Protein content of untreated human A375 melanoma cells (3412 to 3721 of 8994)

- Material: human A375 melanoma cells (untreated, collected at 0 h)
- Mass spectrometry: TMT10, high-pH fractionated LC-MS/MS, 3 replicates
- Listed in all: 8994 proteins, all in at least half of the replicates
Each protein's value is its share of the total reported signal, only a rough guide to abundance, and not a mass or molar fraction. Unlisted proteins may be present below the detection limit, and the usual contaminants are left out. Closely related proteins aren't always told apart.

Symbol	Accession	Protein name	Share (ppm)	Detected in
FHIP2A	Q5W0V3	FHF complex subunit HOOK interacting protein 2A	49	3/3
RABEP2	Q9H5N1	Rab GTPase-binding effector protein 2	49	3/3
CTU2	Q2VPK5	Cytoplasmic tRNA 2-thiolation protein 2	49	3/3
CARS2	Q9HA77	Probable cysteine--tRNA ligase, mitochondrial	49	3/3
SEL1L	Q9UBV2	Protein sel-1 homolog 1	49	3/3
ANKRD50	Q9ULJ7	Ankyrin repeat domain-containing protein 50	49	3/3
SPATS2	Q86XZ4	Spermatogenesis-associated serine-rich protein 2	49	3/3
BRAP	Q7Z569	BRCA1-associated protein	49	3/3
MINPP1	Q9UNW1	Multiple inositol polyphosphate phosphatase 1	49	3/3
PHF23	Q9BUL5	PHD finger protein 23	49	3/3
COG5	Q9UP83	Conserved oligomeric Golgi complex subunit 5	49	3/3
FNTB	P49356	Protein farnesyltransferase subunit beta	49	3/3
SLC25A1	P53007	Tricarboxylate transport protein, mitochondrial	49	3/3
HDGFL3	Q9Y3E1	Hepatoma-derived growth factor-related protein 3	49	3/3
TAF6	P49848	Transcription initiation factor TFIID subunit 6	49	3/3
CCN2	P29279	CCN family member 2	49	3/3
PANK4	Q9NVE7	4'-phosphopantetheine phosphatase	49	3/3
NOA1	Q8NC60	Nitric oxide-associated protein 1	49	3/3
JMJD1C	Q15652	Probable JmjC domain-containing histone demethylation protein 2C	49	3/3
SLBP	Q14493	Histone RNA hairpin-binding protein	48	3/3
NDUFA10	O95299	NADH dehydrogenase [ubiquinone] 1 alpha subcomplex subunit 10, mitochondrial	48	3/3
RNF113A	O15541	E3 ubiquitin-protein ligase RNF113A	48	3/3
ERI1	Q8IV48	3'-5' exoribonuclease 1	48	3/3
COA6	Q5JTJ3	Cytochrome c oxidase assembly factor 6 homolog	48	3/3
LIMD1	Q9UGP4	LIM domain-containing protein 1	48	3/3
YJU2	Q9BW85	Splicing factor YJU2	48	3/3
TERF2	Q15554	Telomeric repeat-binding factor 2	48	3/3
ANAPC2	Q9UJX6	Anaphase-promoting complex subunit 2	48	3/3
IFT81	Q8WYA0	Intraflagellar transport protein 81 homolog	48	3/3
AIFM2	Q9BRQ8	Ferroptosis suppressor protein 1	48	3/3
NDUFC2/NDUFC2-KCTD14	O95298	NADH dehydrogenase [ubiquinone] 1 subunit C2	48	3/3
GOLM2	Q6P4E1	Protein GOLM2	48	3/3
RINT1	Q6NUQ1	RAD50-interacting protein 1	48	3/3
CNOT9	Q92600	CCR4-NOT transcription complex subunit 9	48	3/3
MAN1B1	Q9UKM7	Endoplasmic reticulum mannosyl-oligosaccharide 1,2-alpha-mannosidase	48	3/3
XPC	Q01831	DNA repair protein complementing XP-C cells	48	3/3
MICOS10	Q5TGZ0	MICOS complex subunit MIC10	48	3/3
ASF1B	Q9NVP2	Histone chaperone ASF1B	48	3/3
EXOSC3	Q9NQT5	Exosome complex component RRP40	48	3/3
ERMP1	Q7Z2K6	Endoplasmic reticulum metallopeptidase 1	48	3/3
FN3KRP	Q9HA64	Ketosamine-3-kinase	48	3/3
NAA16	Q6N069	N-alpha-acetyltransferase 16, NatA auxiliary subunit	48	3/3
AHNAK2	Q8IVF2	Protein AHNAK2	48	3/3
C5orf22	Q49AR2	UPF0489 protein C5orf22	48	3/3
RAB4A	P20338	Ras-related protein Rab-4A	48	3/3
MTMR1	Q13613	Phosphatidylinositol-3-phosphate phosphatase MTMR1	48	3/3
MRPS18A	Q9NVS2	Large ribosomal subunit protein mL66	48	3/3
RHPN2	Q8IUC4	Rhophilin-2	48	3/3
RPAP1	Q9BWH6	RNA polymerase II-associated protein 1	48	3/3
TOR1A	O14656	Torsin-1A	48	3/3
ABHD15	Q6UXT9	Protein ABHD15	48	3/3
RPUSD2	Q8IZ73	Pseudouridylate synthase RPUSD2	48	3/3
ETV3	P41162	ETS translocation variant 3	48	3/3
ECI1	P42126	Enoyl-CoA delta isomerase 1, mitochondrial	48	3/3
NUBP1	P53384	Cytosolic Fe-S cluster assembly factor NUBP1	48	3/3
LAD1	O00515	Ladinin-1	48	3/3
PRORP	O15091	Mitochondrial ribonuclease P catalytic subunit	48	3/3
SAR1B	Q9Y6B6	Small COPII coat GTPase SAR1B	48	3/3
UTP23	Q9BRU9	rRNA-processing protein UTP23 homolog	48	3/3
IFI35	P80217	Interferon-induced 35 kDa protein	48	3/3
DHODH	Q02127	Dihydroorotate dehydrogenase (quinone), mitochondrial	48	3/3
MOCS3	O95396	Adenylyltransferase and sulfurtransferase MOCS3	47	3/3
NDUFAF7	Q7L592	Protein arginine methyltransferase NDUFAF7, mitochondrial	47	3/3
CYP51A1	Q16850	Lanosterol 14-alpha demethylase	47	3/3
NAB2	Q15742	NGFI-A-binding protein 2	47	3/3
RASSF8	Q8NHQ8	Ras association domain-containing protein 8	47	3/3
CCDC93	Q567U6	Coiled-coil domain-containing protein 93	47	3/3
TCF20	Q9UGU0	Transcription factor 20	47	3/3
PEF1	Q9UBV8	Peflin	47	3/3
RSU1	Q15404	Ras suppressor protein 1	47	3/3
FECH	P22830	Ferrochelatase, mitochondrial	47	3/3
BUD23	O43709	18S rRNA (guanine-N(7))-methyltransferase	47	3/3
RAP2B	P61225	Ras-related protein Rap-2b	47	3/3
ERCC2	P18074	General transcription and DNA repair factor IIH helicase subunit XPD	47	3/3
MPHOSPH6	Q99547	M-phase phosphoprotein 6	47	3/3
KLHDC4	Q8TBB5	Kelch domain-containing protein 4	47	3/3
CD59	P13987	CD59 glycoprotein	47	3/3
SRSF5	Q13243	Serine/arginine-rich splicing factor 5	47	3/3
TWNK	Q96RR1	Twinkle mtDNA helicase	47	3/3
FLAD1	Q8NFF5	FAD synthase	47	3/3
PEX3	P56589	Peroxisomal biogenesis factor 3	47	3/3
DLG1	Q12959	Disks large homolog 1	47	3/3
CTSB	P07858	Cathepsin B	47	3/3
MTRR	Q9UBK8	Methionine synthase reductase	47	3/3
WAC	Q9BTA9	WW domain-containing adapter protein with coiled-coil	47	3/3
N4BP1	O75113	NEDD4-binding protein 1	47	3/3
ALG1	Q9BT22	Chitobiosyldiphosphodolichol beta-mannosyltransferase	47	3/3
GMFB	P60983	Glia maturation factor beta	47	3/3
UTP3	Q9NQZ2	Something about silencing protein 10	47	3/3
EIPR1	Q53HC9	EARP and GARP complex-interacting protein 1	47	3/3
TACO1	Q9BSH4	Translational activator of cytochrome c oxidase 1	47	3/3
CD151	P48509	CD151 antigen	47	3/3
STX4	Q12846	Syntaxin-4	47	3/3
TBCC	Q15814	Tubulin-specific chaperone C	47	3/3
ERLIN2	O94905	Erlin-2	47	3/3
NFAT5	O94916	Nuclear factor of activated T-cells 5	47	3/3
RUNX1	Q01196	Runt-related transcription factor 1	47	3/3
PDE7A	Q13946	High affinity 3',5'-cyclic-AMP phosphodiesterase 7A	47	3/3
KIF5A	Q12840	Kinesin heavy chain isoform 5A	47	3/3
CEMIP	Q8WUJ3	Cell migration-inducing and hyaluronan-binding protein	47	3/3
SMARCB1	Q12824	SWI/SNF-related matrix-associated actin-dependent regulator of chromatin subfamily B member 1	46	3/3
ABHD12	Q8N2K0	Lysophosphatidylserine lipase ABHD12	46	3/3
TRAPPC12	Q8WVT3	Trafficking protein particle complex subunit 12	46	3/3
CCDC88A	Q3V6T2	Girdin	46	3/3
VPS26B	Q4G0F5	Vacuolar protein sorting-associated protein 26B	46	3/3
SH2D4A	Q9H788	SH2 domain-containing protein 4A	46	3/3
CTBP1	Q13363	C-terminal-binding protein 1	46	3/3
ARL1	P40616	ADP-ribosylation factor-like protein 1	46	3/3
DNA2	P51530	DNA replication ATP-dependent helicase/nuclease DNA2	46	3/3
FAM111A	Q96PZ2	Serine protease FAM111A	46	3/3
TMSB4X	P62328	Thymosin beta-4	46	3/3
TP53RK	Q96S44	EKC/KEOPS complex subunit TP53RK	46	3/3
RXRB	P28702	Retinoic acid receptor RXR-beta	46	3/3
SOS1	Q07889	Son of sevenless homolog 1	46	3/3
L2HGDH	Q9H9P8	L-2-hydroxyglutarate dehydrogenase, mitochondrial	46	3/3
ARMC10	Q8N2F6	Armadillo repeat-containing protein 10	46	3/3
TTK	P33981	Dual specificity protein kinase TTK	46	3/3
NECAP1	Q8NC96	Adaptin ear-binding coat-associated protein 1	46	3/3
TICAM2/TMED7	Q86XR7	TIR domain-containing adapter molecule 2	46	3/3
COA3	Q9Y2R0	Cytochrome c oxidase assembly factor 3 homolog, mitochondrial	46	3/3
LAMP2	P13473	Lysosome-associated membrane glycoprotein 2	46	3/3
HELZ	P42694	Probable helicase with zinc finger domain	46	3/3
HPF1	Q9NWY4	Histone PARylation factor 1	46	3/3
DCUN1D5	Q9BTE7	DCN1-like protein 5	46	3/3
GOSR1	O95249	Golgi SNAP receptor complex member 1	46	3/3
UHRF2	Q96PU4	E3 ubiquitin-protein ligase UHRF2	46	3/3
POLR1G	O15446	DNA-directed RNA polymerase I subunit RPA34	46	3/3
MRPS28	Q9Y2Q9	Small ribosomal subunit protein bS1m	46	3/3
ACTR10	Q9NZ32	Actin-related protein 10	46	3/3
ORC6	Q9Y5N6	Origin recognition complex subunit 6	46	3/3
EDEM3	Q9BZQ6	ER degradation-enhancing alpha-mannosidase-like protein 3	46	3/3
ORC2	Q13416	Origin recognition complex subunit 2	46	3/3
PTRHD1	Q6GMV3	Putative peptidyl-tRNA hydrolase PTRHD1	46	3/3
MRPS5	P82675	Small ribosomal subunit protein uS5m	46	3/3
RTN1	Q16799	Reticulon-1	46	3/3
STAMBPL1	Q96FJ0	AMSH-like protease	46	3/3
DVL2	O14641	Segment polarity protein dishevelled homolog DVL-2	46	3/3
BCAT2	O15382	Branched-chain-amino-acid aminotransferase, mitochondrial	45	3/3
FST	P19883	Follistatin	45	3/3
CERS5	Q8N5B7	Ceramide synthase 5	45	3/3
MOSPD2	Q8NHP6	Motile sperm domain-containing protein 2	45	3/3
CCDC59	Q9P031	Thyroid transcription factor 1-associated protein 26	45	3/3
ARPC1B	O15143	Actin-related protein 2/3 complex subunit 1B	45	3/3
DGKA	P23743	Diacylglycerol kinase alpha	45	3/3
GMPPB	Q9Y5P6	Mannose-1-phosphate guanylyltransferase catalytic subunit beta	45	3/3
LYSMD2	Q8IV50	LysM and putative peptidoglycan-binding domain-containing protein 2	45	3/3
IRF3	Q14653	Interferon regulatory factor 3	45	3/3
CDK5RAP1	Q96SZ6	Mitochondrial tRNA methylthiotransferase CDK5RAP1	45	3/3
PTP4A2	Q12974	Protein tyrosine phosphatase type IVA 2	45	3/3
BLVRB	P30043	Flavin reductase (NADPH)	45	3/3
TRMT13	Q9NUP7	tRNA:m(4)X modification enzyme TRM13 homolog	45	3/3
TGS1	Q96RS0	Trimethylguanosine synthase	45	3/3
SIRPA	P78324	Tyrosine-protein phosphatase non-receptor type substrate 1	45	3/3
MYO19	Q96H55	Unconventional myosin-XIX	45	3/3
CHD7	Q9P2D1	Chromodomain-helicase-DNA-binding protein 7	45	3/3
IGBP1	P78318	Immunoglobulin-binding protein 1	45	3/3
GALNT1	Q10472	Polypeptide N-acetylgalactosaminyltransferase 1	45	3/3
HGH1	Q9BTY7	Protein HGH1 homolog	45	3/3
TXNRD2	Q9NNW7	Thioredoxin reductase 2, mitochondrial	45	3/3
NR3C1	P04150	Glucocorticoid receptor	45	3/3
VPS35L	Q7Z3J2	VPS35 endosomal protein-sorting factor-like	45	3/3
EGLN1	Q9GZT9	Egl nine homolog 1	45	3/3
FBXW11	Q9UKB1	F-box/WD repeat-containing protein 11	45	3/3
TAMM41	Q96BW9	Phosphatidate cytidylyltransferase, mitochondrial	45	3/3
MFN1	Q8IWA4	Mitofusin-1	45	3/3
IMP3	Q9NV31	U3 small nucleolar ribonucleoprotein protein IMP3	45	3/3
RAPH1	Q70E73	Ras-associated and pleckstrin homology domains-containing protein 1	45	3/3
SLFN11	Q7Z7L1	Schlafen family member 11	45	3/3
NFU1	Q9UMS0	NFU1 iron-sulfur cluster scaffold homolog, mitochondrial	45	3/3
MTX3	Q5HYI7	Metaxin-3	45	3/3
SNF8	Q96H20	Vacuolar-sorting protein SNF8	45	3/3
HAUS7	Q99871	HAUS augmin-like complex subunit 7	45	3/3
PDPK1/PDPK2P	O15530	3-phosphoinositide-dependent protein kinase 1	45	3/3
MED20	Q9H944	Mediator of RNA polymerase II transcription subunit 20	45	3/3
PPP2R5E	Q16537	Serine/threonine-protein phosphatase 2A 56 kDa regulatory subunit epsilon isoform	45	3/3
PAK4	O96013	Serine/threonine-protein kinase PAK 4	45	3/3
FAM32A	Q9Y421	Protein FAM32A	45	3/3
MAVS	Q7Z434	Mitochondrial antiviral-signaling protein	45	3/3
NDUFA7	O95182	NADH dehydrogenase [ubiquinone] 1 alpha subcomplex subunit 7	45	3/3
MSH5	O43196	MutS protein homolog 5	45	2/3
RANBP9	Q96S59	Ran-binding protein 9	45	3/3
SLC20A1	Q8WUM9	Sodium-dependent phosphate transporter 1	45	3/3
EIF2B5	Q13144	Translation initiation factor eIF2B subunit epsilon	45	3/3
DDX59	Q5T1V6	Probable ATP-dependent RNA helicase DDX59	45	3/3
LAMA4	Q16363	Laminin subunit alpha-4	45	3/3
GLE1	Q53GS7	mRNA export factor GLE1	44	3/3
PRPF38A	Q8NAV1	Pre-mRNA-splicing factor 38A	44	3/3
ALAS1	P13196	5-aminolevulinate synthase, non-specific, mitochondrial	44	3/3
SNX17	Q15036	Sorting nexin-17	44	3/3
S100A1	P23297	Protein S100-A1	44	3/3
ATP5MG	O75964	ATP synthase F(0) complex subunit g, mitochondrial	44	3/3
ODR4	Q5SWX8	Protein odr-4 homolog	44	3/3
TTI2	Q6NXR4	TELO2-interacting protein 2	44	3/3
RB1CC1	Q8TDY2	RB1-inducible coiled-coil protein 1	44	3/3
ANO6	Q4KMQ2	Anoctamin-6	44	3/3
FNBP1	Q96RU3	Formin-binding protein 1	44	3/3
MCM3AP	O60318	Germinal-center associated nuclear protein	44	3/3
MRPL48	Q96GC5	Large ribosomal subunit protein mL48	44	3/3
MEN1	O00255	Menin	44	3/3
XYLB	O75191	Xylulose kinase	44	3/3
SAMD4B	Q5PRF9	Protein Smaug homolog 2	44	3/3
DPY19L1	Q2PZI1	Protein C-mannosyl-transferase DPY19L1	44	3/3
ARHGEF18	Q6ZSZ5	Rho guanine nucleotide exchange factor 18	44	3/3
MSI2	Q96DH6	RNA-binding protein Musashi homolog 2	44	3/3
NOVA2/NOVA1	Q9UNW9	RNA-binding protein Nova-2	44	3/3
TIAM1	Q13009	Rho guanine nucleotide exchange factor TIAM1	44	3/3
HRAS	P01112	GTPase HRas	44	3/3
ASB6	Q9NWX5	Ankyrin repeat and SOCS box protein 6	44	3/3
STK39	Q9UEW8	STE20/SPS1-related proline-alanine-rich protein kinase	44	3/3
MRPL40	Q9NQ50	Large ribosomal subunit protein mL40	44	3/3
SLC1A4	P43007	Neutral amino acid transporter A	44	3/3
PHKB	Q93100	Phosphorylase b kinase regulatory subunit beta	44	3/3
KANK2	Q63ZY3	KN motif and ankyrin repeat domain-containing protein 2	44	3/3
OFD1	O75665	Centriole and centriolar satellite protein OFD1	44	3/3
PARG	Q86W56	Poly(ADP-ribose) glycohydrolase	44	3/3
UIMC1	Q96RL1	BRCA1-A complex subunit RAP80	44	3/3
ARIH2	O95376	E3 ubiquitin-protein ligase ARIH2	44	3/3
CTPS2	Q9NRF8	CTP synthase 2	44	3/3
PHAX	Q9H814	Phosphorylated adapter RNA export protein	44	3/3
SOBP	A7XYQ1	Sine oculis-binding protein homolog	44	3/3
CFDP1	Q9UEE9	Craniofacial development protein 1	44	3/3
GGA1	Q9UJY5	ADP-ribosylation factor-binding protein GGA1	44	3/3
ATG7	O95352	Ubiquitin-like modifier-activating enzyme ATG7	44	3/3
WASH3P/WASH2P/WASHC1	C4AMC7	Putative WAS protein family homolog 3	44	3/3
TCAF2	A6NFQ2	TRPM8 channel-associated factor 2	44	3/3
HECTD3	Q5T447	E3 ubiquitin-protein ligase HECTD3	44	3/3
GBP2	P32456	Guanylate-binding protein 2	44	3/3
URGCP	Q8TCY9	Up-regulator of cell proliferation	44	3/3
POLR3F	Q9H1D9	DNA-directed RNA polymerase III subunit RPC6	44	3/3
SHC1	P29353	SHC-transforming protein 1	44	3/3
SRP19	P09132	Signal recognition particle 19 kDa protein	44	3/3
ANP32E	Q9BTT0	Acidic leucine-rich nuclear phosphoprotein 32 family member E	44	3/3
MICU1	Q9BPX6	Calcium uptake protein 1, mitochondrial	44	3/3
RAB34	Q9BZG1	Ras-related protein Rab-34	43	3/3
ISOC1	Q96CN7	Isochorismatase domain-containing protein 1	43	3/3
PITPNC1	Q9UKF7	Cytoplasmic phosphatidylinositol transfer protein 1	43	3/3
IVNS1ABP	Q9Y6Y0	Influenza virus NS1A-binding protein	43	3/3
PCYT2	Q99447	Ethanolamine-phosphate cytidylyltransferase	43	3/3
CLPP	Q16740	ATP-dependent Clp protease proteolytic subunit, mitochondrial	43	3/3
DNTTIP1	Q9H147	Deoxynucleotidyltransferase terminal-interacting protein 1	43	3/3
CSNK1E	P49674	Casein kinase I isoform epsilon	43	3/3
PALS1	Q8N3R9	Protein PALS1	43	3/3
ZNFX1	Q9P2E3	NFX1-type zinc finger-containing protein 1	43	3/3
CLCC1	Q96S66	Chloride channel CLIC-like protein 1	43	3/3
ARHGEF11	O15085	Rho guanine nucleotide exchange factor 11	43	3/3
SYNE3	Q6ZMZ3	Nesprin-3	43	3/3
NDUFAF1	Q9Y375	Complex I intermediate-associated protein 30, mitochondrial	43	3/3
FOSL1	P15407	Fos-related antigen 1	43	3/3
AKT2	P31751	RAC-beta serine/threonine-protein kinase	43	3/3
RHOT2	Q8IXI1	Mitochondrial Rho GTPase 2	43	3/3
GDAP2	Q9NXN4	Ganglioside-induced differentiation-associated protein 2	43	3/3
AFDN	P55196	Afadin	43	3/3
TRAPPC3	O43617	Trafficking protein particle complex subunit 3	43	3/3
COPS7A	Q9UBW8	COP9 signalosome complex subunit 7a	43	3/3
MPG	P29372	DNA-3-methyladenine glycosylase	43	3/3
MYD88	Q99836	Myeloid differentiation primary response protein MyD88	43	3/3
GSDMD	P57764	Gasdermin-D	43	3/3
BCL2L13	Q9BXK5	Bcl-2-like protein 13	43	3/3
TMBIM6	P55061	Bax inhibitor 1	43	3/3
UBL4A	P11441	Ubiquitin-like protein 4A	43	3/3
MRPL53	Q96EL3	Large ribosomal subunit protein mL53	43	3/3
ARMC9	Q7Z3E5	LisH domain-containing protein ARMC9	43	3/3
ALKBH8	Q96BT7	tRNA (carboxymethyluridine(34)-5-O)-methyltransferase ALKBH8	43	3/3
SPTY2D1	Q68D10	Protein SPT2 homolog	43	3/3
DUS1L	Q6P1R4	tRNA-dihydrouridine(16/17) synthase [NAD(P)(+)]-like	43	3/3
ACAA2	P42765	3-ketoacyl-CoA thiolase, mitochondrial	43	3/3
HEATR6	Q6AI08	HEAT repeat-containing protein 6	43	3/3
TACC2	O95359	Transforming acidic coiled-coil-containing protein 2	43	3/3
CDCA8	Q53HL2	Borealin	43	3/3
ZYG11B	Q9C0D3	Protein zyg-11 homolog B	43	3/3
FAM83D	Q9H4H8	Protein FAM83D	43	3/3
MRPL35	Q9NZE8	Large ribosomal subunit protein bL35m	43	3/3
NDUFB4	O95168	NADH dehydrogenase [ubiquinone] 1 beta subcomplex subunit 4	43	3/3
GGPS1	O95749	Geranylgeranyl pyrophosphate synthase	43	3/3
FIBP	O43427	Acidic fibroblast growth factor intracellular-binding protein	43	3/3
WLS	Q5T9L3	Protein wntless homolog	43	3/3
MAP3K4	Q9Y6R4	Mitogen-activated protein kinase kinase kinase 4	43	3/3
STRN4	Q9NRL3	Striatin-4	42	3/3
WIPI2	Q9Y4P8	WD repeat domain phosphoinositide-interacting protein 2	42	3/3
MAP1LC3B/MAP1LC3B2	Q9GZQ8	Microtubule-associated protein 1 light chain 3 beta	42	3/3
FN1	P02751	Fibronectin	42	3/3
DCP1A	Q9NPI6	mRNA-decapping enzyme 1A	42	3/3
INTS14	Q96SY0	Integrator complex subunit 14	42	3/3
CCDC9	Q9Y3X0	Coiled-coil domain-containing protein 9	42	3/3
ERCC3	P19447	General transcription and DNA repair factor IIH helicase/translocase subunit XPB	42	3/3
MNAT1	P51948	CDK-activating kinase assembly factor MAT1	42	3/3
NDUFA12	Q9UI09	NADH dehydrogenase [ubiquinone] 1 alpha subcomplex subunit 12	42	3/3
DNAJB14	Q8TBM8	DnaJ homolog subfamily B member 14	42	3/3
ATP5MJ	P56378	ATP synthase F(0) complex subunit j, mitochondrial	42	3/3
ANKZF1	Q9H8Y5	tRNA endonuclease ANKZF1	42	3/3
PPL	O60437	Periplakin	42	3/3
POSTN	Q15063	Periostin	42	3/3
POLR1D	P0DPB6	DNA-directed RNA polymerases I and III subunit RPAC2	42	3/3
TJAP1	Q5JTD0	Tight junction-associated protein 1	42	3/3
GFM2	Q969S9	Ribosome-releasing factor 2, mitochondrial	42	3/3
DNAJC10	Q8IXB1	DnaJ homolog subfamily C member 10	42	3/3
CCNB2	O95067	G2/mitotic-specific cyclin-B2	42	3/3
HEATR3	Q7Z4Q2	HEAT repeat-containing protein 3	42	3/3
OS9	Q13438	Protein OS-9	42	3/3
TPD52L1	Q16890	Tumor protein D53	42	3/3
CASP4	P49662	Caspase-4	42	3/3
NCOR1	O75376	Nuclear receptor corepressor 1	42	3/3
ANKRD52	Q8NB46	Serine/threonine-protein phosphatase 6 regulatory ankyrin repeat subunit C	42	3/3
SHPK	Q9UHJ6	Sedoheptulokinase	42	3/3
WBP2	Q969T9	WW domain-binding protein 2	42	3/3
ARF4	P18085	ADP-ribosylation factor 4	42	3/3
DHRS4/DHRS4L2	Q9BTZ2	Dehydrogenase/reductase SDR family member 4	42	3/3
CCDC22	O60826	Coiled-coil domain-containing protein 22	42	3/3
AP1S1	P61966	AP-1 complex subunit sigma-1A	42	3/3
RIN1	Q13671	Ras and Rab interactor 1	42	3/3